SPCC191.02c – Probable acetyl-coenzyme A synthetase, Schizosaccharomyces pombe

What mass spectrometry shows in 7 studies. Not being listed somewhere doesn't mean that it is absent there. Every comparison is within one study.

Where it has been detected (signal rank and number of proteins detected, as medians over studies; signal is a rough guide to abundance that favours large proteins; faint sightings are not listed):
cultured cells  rank 210 of 1800 (4 studies, 190 to 230)

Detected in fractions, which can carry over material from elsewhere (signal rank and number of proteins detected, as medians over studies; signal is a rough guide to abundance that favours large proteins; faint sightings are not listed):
cultured cells, culture medium  rank 390 of 2800 (1 study)

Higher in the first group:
phosphate starvation for 12 h vs phosphate-replete medium — culture medium of Schizosaccharomyces pombe cells grown in defined synthetic medium for 12 h — 1.7× (n=3)

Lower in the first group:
phosphate-free medium for 24 h vs before starvation — Schizosaccharomyces pombe whole-cell lysates — 1.5×

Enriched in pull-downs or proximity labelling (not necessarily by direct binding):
Epe1-GFP pull-down vs untagged control — anti-GFP pull-downs from Schizosaccharomyces pombe cells — 2.3× (n=3)